== Membrane pellet proteome of Haloferax volcanii grown in minimal medium with normal iron [1-225 of 2250] ==

Haloferax volcanii strain H119 was grown aerobically at 45 °C in high-salt minimal medium with the standard ferrous sulfate supplement and harvested in exponential phase. Cells were disrupted by sonication and membranes collected by centrifugation at 100,000 × g, then resuspended in high-salt buffer. This fraction was studied to capture transporters and other membrane-associated proteins involved in nutrient and metal uptake.

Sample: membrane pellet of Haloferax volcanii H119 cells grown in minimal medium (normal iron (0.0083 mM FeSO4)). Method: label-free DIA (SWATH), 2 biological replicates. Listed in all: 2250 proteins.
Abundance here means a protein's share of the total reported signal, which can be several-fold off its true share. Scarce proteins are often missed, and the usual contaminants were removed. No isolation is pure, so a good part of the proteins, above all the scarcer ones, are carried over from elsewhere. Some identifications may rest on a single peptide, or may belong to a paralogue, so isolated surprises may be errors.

dppA1 (ABC-type transport system periplasmic substrate-binding protein (probable substrate dipeptide/oligopeptide) [HVO_0062]: 2.4%; znuA1 (ABC-type transport system periplasmic substrate-binding protein (probable substrate zinc) [HVO_2397]: 1.6%; rpl16 (50S ribosomal protein L16) [HVO_0484]: 1.5%; dppA4 (ABC-type transport system periplasmic substrate-binding protein (probable substrate dipeptide/oligopeptide) [HVO_2126]: 1.5%; rpl30 (50S ribosomal protein L30) [HVO_2543]: 1.2%; rpl1 (Large ribosomal subunit protein uL1) [P41199]: 1.2%; rnj (ribonuclease J) [HVO_2724]: 1.2%; rps4e (30S ribosomal protein S4e) [HVO_2552]: 1.2%; HVO_2975 (DUF8052 domain-containing protein): 1.1%.
rps4 (30S ribosomal protein S4) [HVO_2783]: 1.1%; HVO_0330 (DUF502 family protein): 1.1%; rps13 (30S ribosomal protein S13) [HVO_2784]: 1.1%; HVO_2889 (DHH/RecJ family phosphoesterase): 1.1%; csg (Cell surface glycoprotein) [P25062]: 1.1%; rpl18e (50S ribosomal protein L18e) [HVO_2779]: 0.92%; rps9 (30S ribosomal protein S9) [HVO_2777]: 0.91%; HVO_2509 (sensor box histidine kinase): 0.88%; rpl21e (50S ribosomal protein L21e) [HVO_2749]: 0.85%.
rpl15e (50S ribosomal protein L15e) [HVO_0561]: 0.84%; rpl3 (50S ribosomal protein L3) [HVO_2564]: 0.84%; rps11 (30S ribosomal protein S11) [HVO_2782]: 0.8%; HVO_0871 (conserved hypothetical protein (nonfunctional)): 0.79%; rpl24 (50S ribosomal protein L24) [HVO_2553]: 0.77%; rps1e (30S ribosomal protein S1e) [HVO_1145]: 0.72%; rpl5 (Large ribosomal subunit protein uL5) [P50559]: 0.71%; rpl2 (50S ribosomal protein L2) [HVO_2561]: 0.7%; rps8e (30S ribosomal protein S8e) [HVO_2373]: 0.66%.
cct1 (Thermosome subunit 1) [O30561]: 0.66%; pstS1 (ABC-type transport system periplasmic substrate-binding protein (probable substrate phosphate) [HVO_2375]: 0.65%; glnA (Glutamine synthetase) [P43386]: 0.64%; rpl19e (50S ribosomal protein L19e) [HVO_2546]: 0.64%; HVO_0801 (stomatin family protein): 0.63%; rps5 (30S ribosomal protein S5) [HVO_2544]: 0.63%; rpl4 (50S ribosomal protein L4) [HVO_2563]: 0.63%; livJ3 (ABC-type transport system periplasmic substrate-binding protein (probable substrate branched-chain amino acids) [HVO_2798]: 0.61%; HVO_1020 (HEAT-PBS family protein): 0.6%.
tef1a1 (translation elongation factor aEF-1 alpha / peptide chain release factor aRF-3) [HVO_0359]: 0.59%; nuoCD (NADH-quinone oxidoreductase subunit C/D) [D4GVF7]: 0.56%; rpl13 (50S ribosomal protein L13) [HVO_2778]: 0.55%; rpl31e (50S ribosomal protein L31e) [HVO_0116]: 0.52%; rps2 (30S ribosomal protein S2) [HVO_2773]: 0.51%; rpl10 (Large ribosomal subunit protein uL10) [P41198]: 0.48%; znuB1 (ABC-type transport system permease protein (probable substrate zinc) [HVO_2399]: 0.48%; HVO_0196 (DUF1931 domain protein): 0.47%; rps10a (30S ribosomal protein S10a) [HVO_0360]: 0.46%.
cbaB (ba3-type terminal oxidase subunit II) [HVO_0944]: 0.46%; rpl14 (50S ribosomal protein L14) [HVO_2554]: 0.43%; rps12 (30S ribosomal protein S12) [HVO_0353]: 0.43%; sod1 (Superoxide dismutase [Mn] 1) [Q03300]: 0.43%; rps7 (30S ribosomal protein S7) [HVO_0354]: 0.42%; petD (cytochrome bc1 complex cytochrome b/c subunit) [HVO_0841]: 0.41%; rps19 (30S ribosomal protein S19) [HVO_2560]: 0.41%; znuC1 (ABC-type transport system ATP-binding protein (probable substrate zinc) [HVO_2398]: 0.41%; tssA (Putative thiosulfate sulfurtransferase) [D4GYM0]: 0.4%.
tef2 (translation elongation factor aEF-2) [HVO_0356]: 0.4%; rpl24e (50S ribosomal protein L24e) [HVO_2739]: 0.37%; HVO_0035 (stomatin family protein): 0.36%; dpsA1 (ferritin DpsA) [HVO_0536]: 0.35%; rps8 (30S ribosomal protein S8) [HVO_2549]: 0.35%; HVO_1705 (ABC-type transport system periplasmic substrate-binding protein): 0.35%; HVO_1245 (thioredoxin domain protein): 0.34%; rps17 (30S ribosomal protein S17) [HVO_2555]: 0.34%; han (Hef-associated 3' exonuclease Han) [HVO_1018]: 0.34%.
rps15 (30S ribosomal protein S15) [HVO_1148]: 0.34%; rpl43e (50S ribosomal protein L43e) [HVO_0654]: 0.33%; sdhC (succinate dehydrogenase subunit C) [HVO_2811]: 0.32%; atpA (A-type ATP synthase subunit A) [Q48332]: 0.32%; HVO_0908 (Cox cluster protein): 0.32%; rpl39e (50S ribosomal protein L39e) [HVO_0115]: 0.32%; rpl11 (Large ribosomal subunit protein uL11) [P41200]: 0.31%; atpC (A-type ATP synthase subunit C) [Q48330]: 0.31%; rpl32e (50S ribosomal protein L32e) [HVO_2547]: 0.31%.
rpl15 (50S ribosomal protein L15) [HVO_2542]: 0.3%; atpB (A-type ATP synthase subunit B) [Q48333]: 0.3%; sdhA (succinate dehydrogenase subunit A) [HVO_2808]: 0.3%; cct3 (Thermosome subunit 3) [Q9HHA2]: 0.29%; cct2 (Thermosome subunit 2) [O30560]: 0.29%; HVO_2203 (Uncharacterized protein): 0.28%; rpl22 (50S ribosomal protein L22) [HVO_2559]: 0.28%; rps19e (30S ribosomal protein S19e) [HVO_1858]: 0.28%; HVO_0744 (homolog to carboxylate-amine ligase): 0.27%.
HVO_2160 (probable secreted glycoprotein): 0.26%; rpl23 (50S ribosomal protein L23) [HVO_2562]: 0.26%; atpI (A-type ATP synthase subunit I) [HVO_0311]: 0.25%; aspS (aspartate--tRNA(Asp/Asn(ligase)) [HVO_0677]: 0.25%; sufC (Fe-S cluster assembly ATPase SufC) [HVO_0859]: 0.24%; HVO_0995 (Glycerophosphoryl diester phosphodiesterase membrane domain-containing protein): 0.24%; sph3 (Smc-like protein Sph3) [D4GVA8]: 0.24%; rps3 (30S ribosomal protein S3) [HVO_2558]: 0.23%; pilA1 (pilin PilA) [HVO_0972]: 0.22%.
tef5A (translation elongation factor aEF-5A) [HVO_2300]: 0.21%; tsgA11 (ABC-type transport system periplasmic substrate-binding protein (probable substrate sugar) [HVO_1401]: 0.21%; ridA1 (enamine/imine deaminase) [HVO_0459]: 0.21%; ppsA (phosphoenolpyruvate synthase) [HVO_0812]: 0.21%; rpl18 (Large ribosomal subunit protein uL18) [P50563]: 0.2%; HVO_2495 (DUF106 family protein): 0.2%; rps28e (30S ribosomal protein S28e) [HVO_2738]: 0.2%; glyA1 (serine hydroxymethyltransferase) [HVO_2862]: 0.2%; nuoA (NADH dehydrogenase-like complex subunit A) [HVO_0978]: 0.2%.
HVO_1981 (Twin-arginine translocation signal domain-containing protein): 0.19%; secG (protein translocase subunit SecG) [HVO_0437]: 0.19%; HVO_0843 (Uncharacterized protein): 0.19%; tatAt (Sec-independent protein translocase protein TatAt) [D4GWC8]: 0.19%; nuoI (NADH dehydrogenase-like complex subunit I) [HVO_0982]: 0.19%; HVO_1481 (UspA domain protein): 0.18%; dnaK (Hsp70-type molecular chaperone DnaK) [HVO_1590]: 0.18%; serA3 (D-3-phosphoglycerate dehydrogenase) [HVO_2968]: 0.17%; HVO_2027 (DoxX domain protein): 0.17%.
rpl29 (50S ribosomal protein L29) [HVO_2557]: 0.17%; dppA7 (ABC-type transport system periplasmic substrate-binding protein (probable substrate dipeptide/oligopeptide) [HVO_A0339]: 0.16%; icd (Isocitrate dehydrogenase [NADP]) [D4GU92]: 0.16%; HVO_0725 (probable oxidoreductase (short-chain dehydrogenase family)): 0.16%; leuA2 (2-isopropylmalate synthase) [HVO_1510]: 0.16%; pcnA (DNA polymerase sliding clamp) [HVO_0175]: 0.16%; rpl37e (50S ribosomal protein L37e) [HVO_2722]: 0.15%; hcpE (DUF5059 domain / halocyanin domain protein) [HVO_1228]: 0.15%; atpH (A-type ATP synthase subunit H) [HVO_0310]: 0.15%.
ilvC (ketol-acid reductoisomerase) [HVO_1506]: 0.15%; HVO_1894 (DUF5808 domain-containing protein): 0.15%; HVO_2606 (PQQ repeat protein): 0.15%; HVO_2384 (CBS domain protein): 0.15%; nuoH (NADH dehydrogenase-like complex subunit H) [HVO_0981]: 0.15%; HVO_0307 (Uncharacterized protein): 0.15%; HVO_1175 (DUF2110 family protein): 0.14%; argG (argininosuccinate synthase) [HVO_0049]: 0.14%; sufB2 (SufB domain protein) [HVO_0861]: 0.14%.
HVO_2082 (CARDB domain-containing protein): 0.14%; HVO_0214 (L-lactate dehydrogenase): 0.14%; HVO_B0064 (CbtA family protein): 0.14%; HVO_0743 (probable phosphodiesterase): 0.14%; aglB (Dolichyl-monophosphooligosaccharide--protein glycotransferase AglB) [D4GYH4]: 0.14%; sufB1 (SufB domain protein) [HVO_0860]: 0.14%; dppDF2 (ABC-type transport system ATP-binding protein (probable substrate dipeptide/oligopeptide) [HVO_0627]: 0.14%; HVO_1289 (Uncharacterized protein HVO_1289) [D4GXC5]: 0.14%; HVO_0880 (Phosphoserine phosphatase): 0.14%.
lysC (aspartate kinase) [HVO_0008]: 0.14%; HVO_0874 (zinc-dependent nuclease): 0.14%; metE1 (5-methyltetrahydropteroyltriglutamate--homocysteine S-methyltransferase (methionine synthase II) [HVO_2742]: 0.14%; rpl6 (50S ribosomal protein L6) [HVO_2548]: 0.13%; HVO_2432 (ABC-type transport system periplasmic substrate-binding protein (probable substrate glutamine/glutamate/polar amino acids)): 0.13%; dppA12 (ABC-type transport system periplasmic substrate-binding protein (probable substrate dipeptide/oligopeptide) [HVO_B0093]: 0.13%; HVO_B0047 (ABC-type transport system periplasmic substrate-binding protein): 0.13%; psmA1 (Proteasome subunit alpha 1) [Q9V2V6]: 0.13%; HVO_1888 (Putative ABC transporter anion-binding protein HVO_1888) [D4GSY9]: 0.13%.
citB1 (aconitate hydratase) [HVO_1955]: 0.13%; HVO_1560 (UPF0212 family protein): 0.13%; HVO_A0133 (Uncharacterized protein): 0.12%; HVO_2070 (Alpha-galactosidase NEW3 domain-containing protein): 0.12%; metY2 (O-acetylhomoserine aminocarboxypropyltransferase (methionine synthase) [HVO_2997]: 0.12%; tsgA1 (ABC-type transport system periplasmic substrate-binding protein (probable substrate sugar) [HVO_0530]: 0.12%; HVO_0735 (Uncharacterized protein): 0.12%; HVO_1016 (Probable metalloprotease HVO_1016) [D4GVJ3]: 0.12%; secY (Protein translocase subunit SecY) [Q977V3]: 0.12%.
sucC (succinate--CoA ligase (ADP-forming) beta subunit) [HVO_2465]: 0.12%; HVO_2430 (ABC-type transport system ATP-binding protein (probable substrate glutamine/glutamate/polar amino acids)): 0.12%; secD (Protein-export membrane protein SecD) [D4GTK5]: 0.12%; rps6e (30S ribosomal protein S6e) [HVO_1827]: 0.12%; HVO_1869 (Uncharacterized protein): 0.12%; HVO_0838 (DUF7313 domain-containing protein): 0.11%; rps14 (30S ribosomal protein S14) [HVO_2550]: 0.11%; HVO_1166 (CRM domain protein): 0.11%; cadA (P-type transport ATPase (probable substrate zinc/cadmium) [HVO_A0624]: 0.11%.
sucD (succinate--CoA ligase (ADP-forming) alpha subunit) [HVO_2464]: 0.11%; HVO_2711 (DoxX domain protein): 0.11%; hsp20A (Hsp20-type molecular chaperone) [HVO_0450]: 0.11%; ilvE (branched-chain amino acid aminotransferase) [HVO_0329]: 0.11%; secF (Protein-export membrane protein SecF) [D4GTK4]: 0.11%; porB (pyruvate--ferredoxin oxidoreductase beta subunit) [HVO_1304]: 0.11%; ndk (nucleoside-diphosphate kinase) [HVO_2740]: 0.1%; HVO_0204 (sensor box histidine kinase): 0.1%; sdhB (succinate dehydrogenase subunit B) [HVO_2809]: 0.1%.
HVO_1357 (Putative transcriptional regulator HVO_1357) [D4GXP4]: 0.1%; mtfK2 (FKBP-type peptidylprolyl isomerase) [HVO_1637]: 0.1%; HVO_2533 (PGF-CTERM sorting domain-containing protein): 0.1%; HVO_2103 (phosphotransferase system component IIC): 0.099%; nuoB (NADH dehydrogenase-like complex subunit B) [HVO_0979]: 0.099%; dhaL (phosphoenolpyruvate--dihydroxyacetone phosphotransferase subunit DhaL) [HVO_1545]: 0.098%; secE (protein translocase subunit SecE) [HVO_0718]: 0.097%; kef1 (Kef-type transport system) [HVO_1916]: 0.096%; HVO_0240 (Lrp/AsnC family transcription regulator): 0.094%.
HVO_0999 (DRTGG domain protein): 0.094%; eno (enolase) [HVO_2774]: 0.094%; HVO_2584 (Uncharacterized protein): 0.094%; HVO_2029 (Lrp/AsnC family transcription regulator): 0.093%; rps24e (30S ribosomal protein S24e) [HVO_1896]: 0.093%; phnE1 (ABC-type transport system permease protein (probable substrate phosphate/phosphonate) [HVO_0445]: 0.092%; HVO_0769 (TRAM domain protein): 0.092%; nadE (NAD synthase, ammonia-dependent) [HVO_1878]: 0.092%; HVO_0832 (alpha/beta hydrolase fold protein): 0.091%.
tef1a2 (translation elongation factor aEF-1 alpha / peptide chain release factor aRF-3) [HVO_2413]: 0.09%; rps27e (30S ribosomal protein S27e) [HVO_0700]: 0.09%; coxB1 (cox-type terminal oxidase subunit II) [HVO_1014]: 0.089%; livJ5 (ABC-type transport system periplasmic substrate-binding protein (probable substrate branched-chain amino acids) [HVO_A0576]: 0.089%; HVO_0401 (UspA domain protein): 0.089%; HVO_2431 (ABC-type transport system permease protein (probable substrate glutamine/glutamate/polar amino acids)): 0.088%; HVO_1332 (Uncharacterized protein): 0.088%; HVO_B0198 (ABC-type transport system periplasmic substrate-binding protein): 0.088%; HVO_0738 (Uncharacterized protein): 0.088%.
rpoB2 (DNA-directed RNA polymerase subunit B'') [HVO_0347]: 0.087%; atpE (A-type ATP synthase subunit E) [Q48329]: 0.086%; glpB1 (glycerol-3-phosphate dehydrogenase subunit B) [HVO_1539]: 0.086%; gfcR (Transcriptional regulator GfcR) [Q8NKQ2]: 0.085%; petA (cytochrome bc1 complex Rieske iron-sulfur protein) [HVO_2620]: 0.085%; HVO_1102 (DUF88 family protein): 0.084%; livG1 (ABC-type transport system ATP-binding protein (probable substrate branched-chain amino acids) [HVO_0902]: 0.084%; porA (pyruvate--ferredoxin oxidoreductase alpha subunit) [HVO_1305]: 0.084%; petB (cytochrome bc1 complex cytochrome b subunit) [HVO_0842]: 0.083%.
HVO_2161 (probable secreted glycoprotein): 0.083%; mscS1 (mechanosensitive channel protein MscS) [HVO_1165]: 0.081%; tif2c (translation initiation factor aIF-2 gamma subunit) [HVO_1901]: 0.08%; gpdA1 (Anaerobic glycerol-3-phosphate dehydrogenase subunit A1) [D4GYI2]: 0.08%; ferA4 (ferredoxin (2Fe-2S) [HVO_1831]: 0.08%; cas6 (CRISPR-associated endoribonuclease Cas6) [D4GQN4]: 0.079%; HVO_0285 (M50 family metalloprotease): 0.079%; metE2 (5-methyltetrahydropteroyltriglutamate--homocysteine S-methyltransferase (methionine synthase II) [HVO_2743]: 0.079%; mdh (Malate dehydrogenase) [Q9P9L2]: 0.079%.
HVO_2153 (probable copper-containing oxidoreductase): 0.079%; HVO_0817 (amine oxidase domain protein): 0.079%; purA (adenylosuccinate synthase) [HVO_1132]: 0.078%; graD1 (sugar nucleotidyltransferase) [HVO_1076]: 0.078%; dim2 (probable ribosome biogenesis protein Dim2) [HVO_0134]: 0.077%; HVO_2538 (alpha/beta hydrolase fold protein): 0.076%; HVO_2690 (GFO family oxidoreductase): 0.076%; mat (S-adenosylmethionine synthase) [HVO_1649]: 0.074%; HVO_1080 (Uncharacterized protein): 0.074%.

Substrate-binding proteins of ABC transporters for dipeptides and zinc lead the list. A phosphate-binding protein, the S-layer cell surface glycoprotein, a stomatin-family protein and respiratory chain components such as the ba3 terminal oxidase and the cytochrome bc1 complex are also prominent. Many ribosomal proteins are also abundant, because ribosomes sediment with membranes at this centrifugal force, so the pellet is a crude membrane fraction rather than pure membranes.